**Proteome of fresh-frozen rat liver (rows 1–392 of 2357)**

Whole rat liver was snap-frozen on dry ice and processed with a rapid one-pot protocol. In this protocol, proteins are heat-denatured, reduced and alkylated, then the tissue is homogenised by bead beating and digested with trypsin under pressure cycling. Peptides were measured by data-independent acquisition on a time-of-flight mass spectrometer.

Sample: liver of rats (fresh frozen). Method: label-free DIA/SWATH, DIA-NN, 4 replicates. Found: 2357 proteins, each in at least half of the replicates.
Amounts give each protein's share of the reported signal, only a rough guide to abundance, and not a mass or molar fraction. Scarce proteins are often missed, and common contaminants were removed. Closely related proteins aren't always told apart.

1. Hemoglobin subunit beta-1 (Hbb) [15%]
2. Hemoglobin subunit alpha-1/2 (Hba1) [5.2%]
3. Fatty acid-binding protein, liver (Fabp1) [3.4%]
4. Albumin (Alb) [2.4%]
5. Superoxide dismutase [Cu-Zn] (Sod1) [1.9%]
6. Carbamoyl-phosphate synthase [ammonia], mitochondrial (Cps1) [1.5%]
7. Hemoglobin subunit beta-2 (P11517) [1.3%]
8. Betaine--homocysteine S-methyltransferase 1 (Bhmt) [1.2%]
9. Alcohol dehydrogenase 1 (Adh1) [1.2%]
10. Actin, gamma-enteric smooth muscle (Actg2/Acta1) [1.1%]
11. Histone H2B type 1-A (H2bc1) [1.1%]
12. Argininosuccinate synthase (Ass1) [1%]
13. Glutathione S-transferase alpha-1 (Gsta1/Gsta2) [0.92%]
14. Actin, cytoplasmic 1 (Actb/Actg1) [0.86%]
15. ATP synthase F(1) complex subunit alpha, mitochondrial (Atp5f1a) [0.8%]
16. Microsomal glutathione S-transferase 1 (Mgst1) [0.74%]
17. Glyceraldehyde-3-phosphate dehydrogenase (Gapdh) [0.71%]
18. Histone H4 (H4c2) [0.71%]
19. L-lactate dehydrogenase A chain (Ldha) [0.69%]
20. Fructose-bisphosphate aldolase B (Aldob) [0.69%]
21. ATP synthase F(1) complex catalytic subunit beta, mitochondrial (Atp5f1b) [0.67%]
22. Peroxiredoxin-1 (Prdx1) [0.61%]
23. 2-iminobutanoate/2-iminopropanoate deaminase (Rida) [0.6%]
24. Regucalcin (Rgn) [0.57%]
25. Peroxiredoxin-4 (Prdx4) [0.56%]
26. Acyl-CoA-binding protein (Dbi) [0.53%]
27. Ubiquitin-ribosomal protein eS31 fusion protein (Rps27a) [0.53%]
28. Catalase (Cat) [0.51%]
29. Catechol O-methyltransferase (Comt) [0.5%]
30. Calreticulin (Calr) [0.49%]
31. Peptidyl-prolyl cis-trans isomerase A (Ppia) [0.48%]
32. Ornithine transcarbamylase, mitochondrial (Otc) [0.46%]
33. Serotransferrin (Tf) [0.44%]
34. Cytochrome b5 (Cyb5a) [0.43%]
35. Protein disulfide-isomerase (P4hb) [0.43%]
36. Hydroxymethylglutaryl-CoA synthase, mitochondrial (Hmgcs2) [0.4%]
37. Cystathionine gamma-lyase (Cth) [0.39%]
38. Phosphatidylethanolamine-binding protein 1 (Pebp1) [0.39%]
39. Endoplasmic reticulum chaperone BiP (Hspa5) [0.38%]
40. 4-hydroxyphenylpyruvate dioxygenase (Hpd) [0.38%]
41. Histone H3.3 (H3-3b) [0.38%]
42. 10 kDa heat shock protein, mitochondrial (Hspe1) [0.37%]
43. Glutamate dehydrogenase 1, mitochondrial (Glud1) [0.37%]
44. Glutathione peroxidase 1 (Gpx1) [0.36%]
45. 3-alpha-hydroxysteroid dehydrogenase (Akr1c9) [0.36%]
46. Methylmalonate-semialdehyde/malonate-semialdehyde dehydrogenase [acylating], mitochondrial (Aldh6a1) [0.35%]
47. Aldehyde dehydrogenase, mitochondrial (Aldh2) [0.35%]
48. 3-ketoacyl-CoA thiolase, mitochondrial (Acaa2) [0.34%]
49. Heat shock cognate 71 kDa protein (Hspa8) [0.33%]
50. Malate dehydrogenase, cytoplasmic (Mdh1) [0.33%]
51. Elongation factor 1-alpha 1 (Eef1a1) [0.3%]
52. Malate dehydrogenase, mitochondrial (Mdh2) [0.29%]
53. Heat shock protein 75 kDa, mitochondrial (Trap1) [0.29%]
54. Glutathione S-transferase alpha-2 (Gsta2) [0.29%]
55. Sterol carrier protein 2 (Scp2) [0.29%]
56. Aldo-keto reductase family 1 member B7 (Akr1b7) [0.28%]
57. IS_protein (RMISv2) [0.28%]
58. Adenosylhomocysteinase (Ahcy) [0.26%]
59. Aspartate aminotransferase, mitochondrial (Got2) [0.26%]
60. Histone H2B type 1 (Q00715) [0.26%]
61. D-dopachrome decarboxylase (Ddt) [0.26%]
62. Isocitrate dehydrogenase [NADP] cytoplasmic (Idh1) [0.26%]
63. Protein disulfide-isomerase A3 (Pdia3) [0.25%]
64. 60 kDa heat shock protein, mitochondrial (Hspd1) [0.25%]
65. Heat shock protein HSP 90-beta (Hsp90ab1) [0.25%]
66. Uricase (Uox) [0.25%]
67. Histone H1.4 (H1-4) [0.24%]
68. Alpha-1-inhibitor 3 (A1i3/Mug1/Mug2) [0.24%]
69. Electron transfer flavoprotein subunit alpha, mitochondrial (Etfa) [0.24%]
70. 4-trimethylaminobutyraldehyde dehydrogenase (Aldh9a1) [0.23%]
71. Arginase-1 (Arg1) [0.23%]
72. Fumarylacetoacetase (Fah) [0.23%]
73. Keratin, type II cytoskeletal 8 (Krt8) [0.22%]
74. Electron transfer flavoprotein subunit beta (Etfb) [0.22%]
75. Peroxiredoxin-6 (Prdx6) [0.22%]
76. Sorbitol dehydrogenase (Sord) [0.22%]
77. Pterin-4-alpha-carbinolamine dehydratase (Pcbd1) [0.21%]
78. Thiosulfate sulfurtransferase (Tst) [0.21%]
79. Transketolase (Tkt) [0.21%]
80. Long-chain-fatty-acid--CoA ligase 1 (Acsl1) [0.21%]
81. 3-ketoacyl-CoA thiolase B, peroxisomal (Acaa1b/Acaa1a) [0.2%]
82. Alpha-enolase (Eno1) [0.2%]
83. Phosphoglycerate kinase 1 (Pgk1) [0.2%]
84. Bile acid-CoA:amino acid N-acyltransferase (Baat) [0.2%]
85. Tubulin beta-5 chain (Tubb5/Tubb2a/Tubb2b/…) [0.2%]
86. Tubulin beta-4B chain (Tubb4b) [0.19%]
87. Macrophage migration inhibitory factor (Mif) [0.18%]
88. Glutathione S-transferase alpha-3 (Gsta3) [0.18%]
89. Endoplasmin (Hsp90b1) [0.18%]
90. Glutathione S-transferase Mu 1 (Gstm1) [0.17%]
91. D-beta-hydroxybutyrate dehydrogenase, mitochondrial (Bdh1) [0.17%]
92. Cytochrome c oxidase subunit 2 (Mt-co2) [0.17%]
93. S-adenosylmethionine synthase isoform type-1 (Mat1a) [0.16%]
94. Histone H2A.J (H2aj/H2ac18) [0.16%]
95. Alpha-1-macroglobulin (A1m) [0.16%]
96. ADP/ATP translocase 1 (Slc25a4/Slc25a5) [0.16%]
97. Maleylacetoacetate isomerase (Gstz1) [0.16%]
98. Hydroxyacyl-coenzyme A dehydrogenase, mitochondrial (Hadh) [0.16%]
99. Elongation factor 2 (Eef2) [0.16%]
100. UDP-glucuronosyltransferase 2B2 (Ugt2b) [0.15%]
101. Delta-1-pyrroline-5-carboxylate dehydrogenase, mitochondrial (Aldh4a1) [0.15%]
102. Fructose-1,6-bisphosphatase 1 (Fbp1) [0.15%]
103. Long-chain specific acyl-CoA dehydrogenase, mitochondrial (Acadl) [0.15%]
104. Alpha-aminoadipic semialdehyde dehydrogenase (Aldh7a1) [0.15%]
105. Farnesyl pyrophosphate synthase (Fdps) [0.14%]
106. Large ribosomal subunit protein P2 (Rplp2) [0.14%]
107. 3-hydroxyacyl-CoA dehydrogenase type-2 (Hsd17b10) [0.14%]
108. Glutathione S-transferase Mu 2 (Gstm2) [0.14%]
109. Glycerol-3-phosphate dehydrogenase [NAD(+)], cytoplasmic (Gpd1) [0.14%]
110. ADP/ATP translocase 2 (Slc25a5) [0.14%]
111. Keratin, type I cytoskeletal 18 (Krt18) [0.13%]
112. Triosephosphate isomerase (Tpi1) [0.13%]
113. Peroxiredoxin-5, mitochondrial (Prdx5) [0.13%]
114. Sulfotransferase 2A6 (Sult2a6) [0.13%]
115. Peroxisomal multifunctional enzyme type 2 (Hsd17b4) [0.13%]
116. Cytosolic 10-formyltetrahydrofolate dehydrogenase (Aldh1l1) [0.13%]
117. Peroxisomal trans-2-enoyl-CoA reductase (Pecr) [0.13%]
118. Nucleoside diphosphate kinase B (Nme2/Nme1) [0.13%]
119. Ferritin heavy chain (Fth1) [0.13%]
120. Tubulin alpha-1C chain (Tuba1c) [0.12%]
121. Cytosol aminopeptidase (Lap3) [0.12%]
122. Tubulin alpha-4A chain (Tuba4a/Tuba3a/Tuba8/…) [0.12%]
123. Large ribosomal subunit protein eL6 (Rpl6) [0.12%]
124. Peptidyl-prolyl cis-trans isomerase B (Ppib) [0.12%]
125. Adenylate kinase 2, mitochondrial (Ak2) [0.12%]
126. ATP synthase F(1) complex subunit gamma, mitochondrial (Atp5f1c) [0.12%]
127. 3-ketoacyl-CoA thiolase A, peroxisomal (Acaa1a) [0.12%]
128. Cytochrome c oxidase subunit 4 isoform 1, mitochondrial (Cox4i1) [0.12%]
129. 6-phosphogluconate dehydrogenase, decarboxylating (Pgd) [0.12%]
130. Methanethiol oxidase (Selenbp1) [0.12%]
131. Carboxylesterase 1E (Ces1e) [0.12%]
132. Fatty acid synthase (Fasn) [0.12%]
133. Glycine N-methyltransferase (Gnmt) [0.12%]
134. Dihydrolipoyllysine-residue succinyltransferase component of 2-oxoglutarate dehydrogenase complex, mitochondrial (Dlst) [0.12%]
135. ATP synthase peripheral stalk subunit OSCP, mitochondrial (Atp5po) [0.12%]
136. Aldehyde dehydrogenase family 3 member A2 (Aldh3a2) [0.12%]
137. Trifunctional enzyme subunit beta, mitochondrial (Hadhb) [0.12%]
138. Pyruvate carboxylase, mitochondrial (Pc) [0.12%]
139. Alpha-1B-glycoprotein (A1bg) [0.11%]
140. Carboxylesterase 1D (Ces1d) [0.11%]
141. Profilin-1 (Pfn1) [0.11%]
142. Dihydropteridine reductase (Qdpr) [0.11%]
143. Putative protein-lysine deacylase ABHD14B (Abhd14b) [0.11%]
144. Enoyl-CoA hydratase, mitochondrial (Echs1) [0.11%]
145. Membrane-associated progesterone receptor component 1 (Pgrmc1) [0.11%]
146. Cytochrome c oxidase subunit 5B, mitochondrial (Cox5b) [0.11%]
147. Dimethylglycine dehydrogenase, mitochondrial (Dmgdh) [0.11%]
148. Thioredoxin (Txn) [0.11%]
149. Trifunctional enzyme subunit alpha, mitochondrial (Hadha) [0.11%]
150. Retinol dehydrogenase 7 (Rdh7) [0.11%]
151. Histidine ammonia-lyase (Hal) [0.11%]
152. ATP synthase peripheral stalk subunit F6, mitochondrial (Atp5pf) [0.1%]
153. Heat shock protein HSP 90-alpha (Hsp90aa1) [0.1%]
154. Epoxide hydrolase 1 (Ephx1) [0.1%]
155. Glutathione S-transferase theta-2 (Gstt2) [0.1%]
156. Transitional endoplasmic reticulum ATPase (Vcp) [0.1%]
157. Omega-amidase NIT2 (Nit2) [0.1%]
158. Medium-chain specific acyl-CoA dehydrogenase, mitochondrial (Acadm) [0.1%]
159. ATP synthase F(0) complex subunit e, mitochondrial (Atp5me) [0.1%]
160. Parkinson disease protein 7 homolog (Park7) [0.1%]
161. Prohibitin 1 (Phb1) [0.098%]
162. Peroxisomal bifunctional enzyme (Ehhadh) [0.097%]
163. Adenosine kinase (Adk) [0.096%]
164. Carbonic anhydrase 3 (Ca3) [0.095%]
165. Alpha-1-antiproteinase (Serpina1) [0.095%]
166. Cytochrome c oxidase subunit 5A, mitochondrial (Cox5a) [0.094%]
167. Stress-70 protein, mitochondrial (Hspa9) [0.093%]
168. Cytochrome c, somatic (Cycs) [0.093%]
169. 2,4-dienoyl-CoA reductase [(3E)-enoyl-CoA-producing], mitochondrial (Decr1) [0.093%]
170. Small ribosomal subunit protein RACK1 (Rack1) [0.093%]
171. Non-selective voltage-gated ion channel VDAC1 (Vdac1) [0.092%]
172. Cytochrome P450 2C7 (Cyp2c7) [0.091%]
173. 3-oxo-5-alpha-steroid 4-dehydrogenase 1 (Srd5a1) [0.09%]
174. Sulfotransferase 2A1 (Sult2a1) [0.089%]
175. Dihydrolipoyl dehydrogenase, mitochondrial (Dld) [0.088%]
176. Small ribosomal subunit protein eS6 (Rps6) [0.087%]
177. Ferritin light chain 1 (Ftl1/Ripor2) [0.087%]
178. Adenosine 5'-monophosphoramidase HINT1 (Hint1) [0.086%]
179. ATP synthase F(1) complex subunit delta, mitochondrial (Atp5f1d) [0.086%]
180. Large ribosomal subunit protein eL8 (Rpl7a) [0.085%]
181. Protein disulfide-isomerase A4 (Pdia4) [0.085%]
182. Protein disulfide-isomerase A6 (Pdia6) [0.083%]
183. Sulfotransferase 1A1 (Sult1a1) [0.083%]
184. Complement C3 (C3) [0.083%]
185. Small ribosomal subunit protein uS3 (Rps3) [0.083%]
186. Phosphoglucomutase-1 (Pgm1) [0.083%]
187. Beta-enolase (Eno3) [0.082%]
188. Fibrinogen alpha chain (Fga) [0.082%]
189. Phenylalanine-4-hydroxylase (Pah) [0.082%]
190. S-methylmethionine--homocysteine S-methyltransferase BHMT2 (Bhmt2) [0.081%]
191. Transthyretin (Ttr) [0.079%]
192. Cytochrome P450 2D1 (Cyp2d1/Cyp2d10) [0.079%]
193. Small ribosomal subunit protein uS13 (Rps18) [0.078%]
194. Acetyl-CoA acetyltransferase, mitochondrial (Acat1) [0.078%]
195. Aldehyde dehydrogenase X, mitochondrial (Aldh1b1) [0.078%]
196. Formimidoyltransferase-cyclodeaminase (Ftcd) [0.077%]
197. Large ribosomal subunit protein eL13 (Rpl13) [0.077%]
198. T-kininogen 1 (Map1) [0.077%]
199. Apolipoprotein A-I (Apoa1) [0.077%]
200. Argininosuccinate lyase (Asl) [0.076%]
201. Small ribosomal subunit protein uS11 (Rps14) [0.075%]
202. Peroxisomal acyl-coenzyme A oxidase 2 (Acox2) [0.074%]
203. Prohibitin-2 (Phb2) [0.073%]
204. ATP synthase peripheral stalk subunit b, mitochondrial (Atp5pb) [0.072%]
205. Large ribosomal subunit protein uL1 (Rpl10a) [0.072%]
206. Enoyl-CoA delta isomerase 1, mitochondrial (Eci1) [0.071%]
207. Gamma-enolase (Eno2) [0.071%]
208. Ig gamma-2B chain C region (Igh-1a) [0.071%]
209. Small ribosomal subunit protein eS28 (Rps28) [0.071%]
210. Large ribosomal subunit protein uL23 (Rpl23a) [0.071%]
211. Small ribosomal subunit protein uS2 (Rpsa) [0.07%]
212. Myosin-4 (Myh4) [0.07%, seen in 3 of 4]
213. Small ribosomal subunit protein eS25 (Rps25) [0.07%]
214. Peroxiredoxin-2 (Prdx2) [0.07%]
215. Large ribosomal subunit protein uL4 (Rpl4) [0.069%]
216. Small ribosomal subunit protein eS1 (Rps3a) [0.069%]
217. Fumarate hydratase, mitochondrial (Fh) [0.069%]
218. Small ribosomal subunit protein eS30 (Fau) [0.069%]
219. Heterogeneous nuclear ribonucleoproteins A2/B1 (Hnrnpa2b1) [0.068%]
220. Large ribosomal subunit protein uL24 (Rpl26) [0.067%]
221. Calcium-regulated heat stable protein 1 (Carhsp1) [0.067%]
222. Kynurenine--oxoglutarate transaminase 3 (Kyat3) [0.067%]
223. ATP synthase peripheral stalk subunit d, mitochondrial (Atp5pd) [0.067%]
224. Myosin-9 (Myh9) [0.067%]
225. Succinate--CoA ligase [ADP/GDP-forming] subunit alpha, mitochondrial (Suclg1) [0.067%]
226. Large ribosomal subunit protein uL11 (Rpl12) [0.067%]
227. Small ribosomal subunit protein eS26 (Rps26) [0.066%]
228. Glutathione S-transferase alpha-4 (Gsta4) [0.066%]
229. Large ribosomal subunit protein eL18 (Rpl18) [0.066%]
230. Large ribosomal subunit protein uL15 (Rpl27a) [0.065%]
231. Triokinase/FMN cyclase (Tkfc) [0.065%]
232. Cytochrome P450 2C12, female-specific (Cyp2c12) [0.065%]
233. Dihydropyrimidinase (Dpys) [0.064%]
234. Solute carrier family 25 member 3 (Slc25a3) [0.063%]
235. Large ribosomal subunit protein P1 (Rplp1) [0.063%]
236. Large ribosomal subunit protein eL22 (Rpl22) [0.063%]
237. ATP synthase F(0) complex subunit f, mitochondrial (Atp5mf) [0.063%]
238. Small ribosomal subunit protein uS8 (Rps15a) [0.062%]
239. Small ribosomal subunit protein eS8 (Rps8) [0.062%]
240. Proteasome activator complex subunit 1 (Psme1) [0.062%]
241. Cytochrome c oxidase subunit 6C-2 (Cox6c2) [0.061%]
242. Cystathionine beta-synthase (Cbs) [0.061%]
243. Alcohol dehydrogenase class-3 (Adh5) [0.061%]
244. Calnexin (Canx) [0.061%]
245. Apolipoprotein E (Apoe) [0.061%]
246. Sulfite oxidase, mitochondrial (Suox) [0.06%]
247. Tubulin beta-3 chain (Tubb3) [0.059%, seen in 3 of 4]
248. Large ribosomal subunit protein uL6 (Rpl9) [0.059%]
249. Retinol-binding protein 1 (Rbp1) [0.059%]
250. Cytochrome P450 2D26 (Cyp2d26) [0.059%]
251. Serum paraoxonase/lactonase 3 (Pon3) [0.059%]
252. Eukaryotic initiation factor 4A-II (Eif4a2) [0.058%]
253. Beta-ureidopropionase (Upb1) [0.058%]
254. Small ribosomal subunit protein uS5 (Rps2) [0.058%]
255. Leucine-rich repeat-containing protein 59 (Lrrc59) [0.057%]
256. UDP-glucuronosyltransferase 1A1 (Ugt1a1) [0.057%]
257. Fatty acid-binding protein 5 (Fabp5) [0.057%]
258. Small ribosomal subunit protein uS9 (Rps16) [0.057%]
259. Carbonic anhydrase 1 (Ca1) [0.057%]
260. Large ribosomal subunit protein uL30 (Rpl7) [0.057%]
261. Small ribosomal subunit protein uS15 (Rps13) [0.057%]
262. Haptoglobin (Hp) [0.057%]
263. Small ribosomal subunit protein eS4 (Rps4x) [0.056%]
264. 3-hydroxyanthranilate 3,4-dioxygenase (Haao) [0.056%]
265. Succinate dehydrogenase [ubiquinone] iron-sulfur subunit, mitochondrial (Sdhb) [0.056%]
266. Translocon-associated protein subunit alpha (Ssr1) [0.056%]
267. Small ribosomal subunit protein eS19 (Rps19) [0.056%]
268. Hydroxymethylglutaryl-CoA synthase, cytoplasmic (Hmgcs1) [0.056%]
269. Large ribosomal subunit protein eL19 (Rpl19) [0.056%]
270. UDP-glucuronosyltransferase 2B1 (Ugt2b1) [0.055%]
271. Aldehyde oxidase 3 (Aox3) [0.055%]
272. Ketohexokinase (Khk) [0.055%]
273. Large ribosomal subunit protein uL18 (Rpl5) [0.055%]
274. Alpha-methylacyl-CoA racemase (Amacr) [0.055%]
275. Large ribosomal subunit protein eL24 (Rpl24) [0.054%]
276. Glycine cleavage system H protein, mitochondrial (Gcsh) [0.054%]
277. Asialoglycoprotein receptor 1 (Asgr1) [0.054%]
278. Large ribosomal subunit protein uL2 (Rpl8) [0.054%]
279. ATP-citrate synthase (Acly) [0.054%]
280. Small ribosomal subunit protein eS21 (Rps21) [0.053%]
281. Parathymosin (Ptms) [0.053%]
282. Prostaglandin E synthase 3 (Ptges3) [0.053%]
283. Serum paraoxonase/arylesterase 1 (Pon1) [0.053%]
284. Rho GDP-dissociation inhibitor 1 (Arhgdia) [0.053%]
285. Enoyl-CoA delta isomerase 2 (Eci2) [0.053%]
286. Small ribosomal subunit protein eS7 (Rps7) [0.053%]
287. Large ribosomal subunit protein uL10 (Rplp0) [0.052%]
288. Aldo-keto reductase family 1 member A1 (Akr1a1) [0.052%]
289. Large ribosomal subunit protein eL31 (Rpl31) [0.052%]
290. UMP-CMP kinase (Cmpk1) [0.052%]
291. Succinyl-CoA:3-ketoacid coenzyme A transferase 1, mitochondrial (Oxct1) [0.052%, seen in 2 of 4]
292. Eukaryotic translation initiation factor 5A-1 (Eif5a) [0.051%]
293. C-reactive protein (Crp) [0.051%]
294. 14-3-3 protein epsilon (Ywhae) [0.051%]
295. Purine nucleoside phosphorylase (Pnp) [0.051%]
296. Murinoglobulin-1 (Mug1) [0.051%]
297. Dolichyl-diphosphooligosaccharide--protein glycosyltransferase 48 kDa subunit (Ddost) [0.051%]
298. Very long-chain specific acyl-CoA dehydrogenase, mitochondrial (Acadvl) [0.051%]
299. Large ribosomal subunit protein uL16 (Rpl10) [0.051%]
300. Elongation factor 1-delta (Eef1d) [0.051%]
301. Fibrinogen beta chain (Fgb) [0.051%]
302. Choline dehydrogenase, mitochondrial (Chdh) [0.051%]
303. C-1-tetrahydrofolate synthase, cytoplasmic (Mthfd1) [0.05%]
304. Aspartate aminotransferase, cytoplasmic (Got1) [0.05%]
305. Superoxide dismutase [Mn], mitochondrial (Sod2) [0.05%]
306. Protein ERGIC-53 (Lman1) [0.05%]
307. Sterol-4-alpha-carboxylate 3-dehydrogenase, decarboxylating (Nsdhl) [0.05%]
308. Tropomyosin alpha-3 chain (Tpm3) [0.05%]
309. Serine protease inhibitor A3L (Serpina3l) [0.049%]
310. Heterogeneous nuclear ribonucleoprotein A3 (Hnrnpa3) [0.049%]
311. Myosin light polypeptide 6 (Myl6) [0.049%]
312. Dolichyl-diphosphooligosaccharide--protein glycosyltransferase subunit 2 (Rpn2) [0.049%]
313. Large ribosomal subunit protein eL38 (Rpl38) [0.048%]
314. Dolichyl-diphosphooligosaccharide--protein glycosyltransferase subunit 1 (Rpn1) [0.048%]
315. Large ribosomal subunit protein uL22 (Rpl17) [0.048%]
316. Receptor expression-enhancing protein 6 (Reep6) [0.048%]
317. Alpha-2-HS-glycoprotein (Ahsg) [0.048%]
318. Ig kappa chain C region, B allele (P01835) [0.048%]
319. Large ribosomal subunit protein eL14 (Rpl14) [0.048%]
320. Tubulin beta-2A chain (Tubb2a/Tubb2b) [0.047%]
321. Small ribosomal subunit protein eS17 (Rps17) [0.047%]
322. Fibrinogen gamma chain (Fgg) [0.047%]
323. Small ribosomal subunit protein uS10 (Rps20) [0.047%]
324. Small ribosomal subunit protein eS12 (Rps12) [0.047%]
325. Glycine N-acyltransferase (Glyat) [0.047%]
326. Succinate dehydrogenase [ubiquinone] flavoprotein subunit, mitochondrial (Sdha) [0.047%]
327. Large ribosomal subunit protein eL30 (Rpl30) [0.047%]
328. Large ribosomal subunit protein eL33 (Rpl35a) [0.047%]
329. NADH dehydrogenase [ubiquinone] flavoprotein 2, mitochondrial (Ndufv2) [0.047%]
330. Large ribosomal subunit protein eL15 (Rpl15) [0.047%]
331. Long-chain-fatty-acid--CoA ligase 5 (Acsl5) [0.047%]
332. Ras-related protein Rab-35 (Rab35) [0.047%]
333. Large ribosomal subunit protein uL29 (Rpl35) [0.046%]
334. ADP-ribosylation factor 1 (Arf1) [0.046%]
335. Large ribosomal subunit protein eL27 (Rpl27) [0.046%]
336. 1,5-anhydro-D-fructose reductase (Akr1e2) [0.046%]
337. Carbonic anhydrase 2 (Ca2) [0.046%]
338. NADH-cytochrome b5 reductase 3 (Cyb5r3) [0.045%]
339. Large ribosomal subunit protein uL14 (Rpl23) [0.045%]
340. Clathrin heavy chain 1 (Cltc) [0.045%]
341. Glutamine synthetase (Glul) [0.045%]
342. Glutathione S-transferase kappa 1 (Gstk1) [0.044%]
343. Cytoplasmic aconitate hydratase (Aco1) [0.044%]
344. Delta-aminolevulinic acid dehydratase (Alad) [0.044%]
345. Serine protease inhibitor A3K (Serpina3k) [0.044%]
346. Small ribosomal subunit protein uS17 (Rps11) [0.044%]
347. Small ribosomal subunit protein uS7 (Rps5) [0.044%]
348. Small ribosomal subunit protein uS4 (Rps9) [0.043%]
349. Thiol S-methyltransferase TMT1B (Tmt1b) [0.043%]
350. Large ribosomal subunit protein uL5 (Rpl11) [0.043%]
351. ABC-type oligopeptide transporter ABCB9 (Abcb9) [0.043%]
352. Hydroxyacylglutathione hydrolase, mitochondrial (Hagh) [0.043%]
353. Cofilin-1 (Cfl1) [0.042%]
354. 14-3-3 protein zeta/delta (Ywhaz) [0.042%]
355. Translocon-associated protein subunit delta (Ssr4) [0.041%]
356. Dynein axonemal heavy chain 1 (Dnah1) [0.041%]
357. Rab GDP dissociation inhibitor beta (Gdi2) [0.041%]
358. Isocitrate dehydrogenase [NADP], mitochondrial (Idh2) [0.041%]
359. Small ribosomal subunit protein eS27-like (Rps27l/Rps27) [0.04%]
360. Cytochrome P450 2C13, male-specific (Cyp2c13) [0.04%]
361. CDGSH iron-sulfur domain-containing protein 1 (Cisd1) [0.04%]
362. Cytochrome P450 2C6 (Cyp2c6) [0.04%]
363. S-formylglutathione hydrolase (Esd) [0.04%]
364. Proteasome subunit alpha type-1 (Psma1) [0.04%]
365. Proteasome subunit beta type-9 (Psmb9) [0.039%]
366. Dihydrolipoyllysine-residue acetyltransferase component of pyruvate dehydrogenase complex, mitochondrial (Dlat) [0.039%]
367. Electron transfer flavoprotein-ubiquinone oxidoreductase, mitochondrial (Etfdh) [0.039%]
368. Pyruvate kinase PKLR (Pklr) [0.039%]
369. Large ribosomal subunit protein uL3 (Rpl3) [0.039%]
370. Non-selective voltage-gated ion channel VDAC2 (Vdac2) [0.039%]
371. Elongation factor 1-gamma (Eef1g) [0.039%]
372. Isovaleryl-CoA dehydrogenase, mitochondrial (Ivd) [0.039%]
373. Large ribosomal subunit protein eL36 (Rpl36) [0.038%]
374. Glycogen phosphorylase, liver form (Pygl) [0.038%]
375. 17-beta-hydroxysteroid dehydrogenase 13 (Hsd17b13) [0.038%]
376. Fetuin-B (Fetub) [0.038%]
377. Cytochrome b-c1 complex subunit 1, mitochondrial (Uqcrc1) [0.038%]
378. Small COPII coat GTPase SAR1B (Sar1b) [0.038%]
379. Annexin A6 (Anxa6) [0.037%]
380. Apolipoprotein A-II (Apoa2) [0.037%]
381. Heterogeneous nuclear ribonucleoprotein K (Hnrnpk) [0.037%]
382. Hemopexin (Hpx) [0.037%]
383. L-xylulose reductase (Dcxr) [0.037%]
384. Staphylococcal nuclease domain-containing protein 1 (Snd1) [0.037%]
385. Phosphoglycerate mutase 1 (Pgam1) [0.037%]
386. Kynurenine/alpha-aminoadipate aminotransferase, mitochondrial (Aadat) [0.036%]
387. ATP synthase F(1) complex subunit epsilon, mitochondrial (Atp5f1e) [0.036%]
388. Cytochrome b-c1 complex subunit Rieske, mitochondrial (Uqcrfs1) [0.036%]
389. NAD kinase 2, mitochondrial (Nadk2) [0.036%]
390. Ornithine aminotransferase, mitochondrial (Oat) [0.036%]
391. Enoyl-CoA hydratase domain-containing protein 3, mitochondrial (Echdc3) [0.035%]
392. Carboxymethylenebutenolidase homolog (Cmbl) [0.035%]

Hepatocyte enzymes rank high, including the urea-cycle enzymes carbamoyl-phosphate synthase 1, argininosuccinate synthase and ornithine transcarbamylase, along with betaine–homocysteine methyltransferase and liver fatty acid-binding protein. Haemoglobin chains lead the list, which reflects blood retained in this highly perfused organ.